# TG O-20:0_16:0_22:5

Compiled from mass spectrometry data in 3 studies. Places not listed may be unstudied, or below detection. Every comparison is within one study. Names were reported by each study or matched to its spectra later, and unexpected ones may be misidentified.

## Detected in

* adrenal gland (Mus musculus): 1 study
* blood plasma (Mus musculus): 1 study
* bone marrow-derived macrophages (Mus musculus): 1 study

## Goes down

* bone marrow-derived macrophages from mice; LPS plus IFNγ vs untreated: 2.4× (n=4)